Rattus norvegicus Ptbp1 (Polypyrimidine tract-binding protein 1)

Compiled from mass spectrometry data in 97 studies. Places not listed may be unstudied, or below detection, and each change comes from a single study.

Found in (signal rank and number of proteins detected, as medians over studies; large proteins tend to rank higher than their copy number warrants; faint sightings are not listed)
  ovary [#22 of 2400 (1 study)]
  RCS cells [#110 of 3400 (1 study)]
  INS-1 cells [#130 of 5000 (1 study)]
  INS-1 832/13 cells [#120 of 3200 (1 study)]
  R28 cells [#150 of 4200 (1 study)]
  ependymal cells [#120 of 1100 (1 study)]
  astrocytes [#180 of 2200 (2 studies, 180 to 190)]
  heart primordium [#330 of 7200 (1 study)]
  spleen [#230 of 2600 (1 study)]
  prostate [#280 of 3900 (1 study)]
  oligodendrocyte precursor cells [#270 of 3400 (1 study)]
  lung [#330 of 5100 (3 studies, 280 to 470)]
  bone marrow mesenchymal stromal cells [#430 of 7300 (1 study)]
  PC12 cells [#320 of 3600 (3 studies, 280 to 460)]
  cardiomyocyte-neuron co-culture [#270 of 2500 (1 study)]
  cochlea [#290 of 2000 (1 study)]
  submandibular gland [#470 of 4700 (1 study)]
  INS-1E cells [#550 of 6300 (2 studies, 200 to 900)]
  heart ventricle [#340 of 2100 (1 study)]
  cultured neuronal cells [#580 of 6300 (1 study)]
  C6 cells [#250 of 1100 (2 studies, 140 to 360)]
  primitive heart tube [#660 of 7100 (1 study)]
  NR8383 cells [#480 of 3700 (2 studies, 390 to 580)]
  colon [#360 of 1800 (1 study)]
  glomerulus [#700 of 6200 (1 study)]
  testis [#500 of 3000 (4 studies, 440 to 610)]
  neurointermediate lobe of pituitary [#790 of 7400 (2 studies, 390 to 1200)]
  kidney tubules [#720 of 5900 (1 study)]
  cardiac fibroblasts [#530 of 2800 (1 study)]
  kidney [#630 of 4000 (6 studies, 500 to 770)]
  skin [#280 of 780 (1 study)]
  atrial cardiomyocytes [#760 of 4400 (1 study)]
  liver [#640 of 3000 (14 studies, middle half 480 to 760)]
  periodontal ligament [#330 of 600 (1 study)]
  biotube graft [#540 of 1600 (1 study)]
  cardiomyocytes [#820 of 3500 (4 studies, 360 to 1600)]
  left atrium [#1100 of 5600 (1 study)]
  right atrium [#1100 of 5700 (1 study)]
  bronchoalveolar lavage fluid [#510 of 1100 (1 study)]
  primary hepatocytes [#710 of 2200 (1 study)]
  right ventricle [#1400 of 5300 (1 study)]
  cortical neurons [#1300 of 4700 (1 study)]
  left ventricle [#1400 of 5400 (1 study)]
  trigeminal ganglion [#1400 of 4800 (1 study)]
  heart [#1300 of 4000 (11 studies, middle half 1000 to 1500)]
  NR8383 macrophages [#740 of 1300 (1 study)]
  liver microtissues [#610 of 880 (1 study)]
  skeletal muscle [#1400 of 3400 (1 study)]
  lateral septum [#1600 of 3800 (1 study)]
  heart left ventricle [#1500 of 3400 (3 studies, 1200 to 1800)]
  cerebellar white matter [#1900 of 4900 (1 study)]
  cerebellum molecular layer [#2000 of 5100 (1 study)]
  frontal cortex [#2500 of 6700 (1 study)]
  brain [#2100 of 3300 (6 studies, 1300 to 2400)]
  spinal cord [#2900 of 6200 (3 studies, 1600 to 3600)]
  hippocampus [#2800 of 5200 (6 studies, 2100 to 3800)]
  nucleus accumbens [#2800 of 4600 (1 study)]
  medial amygdala [#3100 of 4500 (1 study)]

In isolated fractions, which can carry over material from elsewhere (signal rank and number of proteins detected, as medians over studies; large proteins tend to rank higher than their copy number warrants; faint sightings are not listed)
  INS-1E cells, membranes [#67 of 9300 (1 study)]
  INS-1E cells, nucleus [#140 of 9300 (1 study)]
  spermatids, manchette [#140 of 1700 (1 study)]
  cultured neuronal cells, culture medium [#260 of 2900 (1 study)]
  forebrain, nucleus [#170 of 850 (1 study)]
  outer renal cortex, depleted of abundant proteins [#260 of 1500 (1 study)]
  juxtamedullary renal cortex, depleted of abundant proteins [#300 of 1500 (1 study)]
  cardiomyocytes, membranes and myofilaments [#350 of 1500 (1 study)]
  PC12 cells, culture medium [#410 of 1900 (1 study)]
  liver, microsomes [#720 of 5400 (1 study)]
  L6 myoblasts, membranes [#970 of 6200 (1 study)]
  INS-1E cells, cytoplasm [#1200 of 6800 (1 study)]

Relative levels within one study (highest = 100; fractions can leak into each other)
  spleen 100, lung 72, kidney 63, testis 54, down to brain 5
  lung 100, kidney 87, testis 87, skeletal muscle 24
  testis 100, kidney 90, liver 74, brain 25
  fractions of INS-1E cells: nucleus 100, membranes 90, whole 39, cytoplasm 7

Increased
  hypoxia-ischemia with placebo vs sham surgery, in right brain hemisphere of postnatal day 7 Wistar rat pups: 1.8-fold (n=12)
  MCAO with 7 days reperfusion vs sham, in right cerebral cortex of adult rats: 2.1-fold (n=4)
  MCAO with 14 days reperfusion vs sham, in right cerebral cortex of adult rats: 2-fold (n=4)
  NHE6 knockout vs wild type, in hippocampus of young (1.5-month-old) male rats: 1.3-fold (n=7)
  NHE6 knockout vs wild type, in hippocampus of 8.5-month-old male rats: 1.5-fold (n=7)
  7-day myotubes vs undifferentiated myoblasts, in membrane-enriched fraction of rat L6 myoblast cell line differentiated into myotubes: 1.3-fold (n=3)
  Tbx18 transduction vs GFP transduction, in neonatal rat ventricular myocytes in culture: 1.6-fold (n=5)

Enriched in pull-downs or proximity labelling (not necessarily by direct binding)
  AKAP2 immunoprecipitation vs control IgG, in anti-AKAP2 immunoprecipitations from primary rat cardiac fibroblasts: 7-fold (n=3)
  Cypher-BioID2 pull-down vs BioID2 alone, in streptavidin pull-downs of biotinylated proteins from neonatal rat ventricular cardiomyocytes expressing BioID2: 3.2-fold (n=3)

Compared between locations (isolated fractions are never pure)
  brain vs liver, in Rattus norvegicus: 2.7-fold lower (n=3)
  cytoplasm vs total lysate, in Rattus norvegicus INS-1E cells: 7.6-fold lower (n=3)
  membrane fraction vs total lysate, in Rattus norvegicus INS-1E cells: 1.9-fold higher (n=3)
  nucleus vs total lysate, in Rattus norvegicus INS-1E cells: 2.5-fold higher (n=3)
  liver vs brain, in Rattus norvegicus: 9.7-fold higher (n=8, technical repeats)
  skeletal muscle vs heart, in Rattus norvegicus: 2.1-fold lower (n=8, technical repeats)
  leg muscle vs kidney, in Rattus norvegicus: 3.3-fold lower (n=4)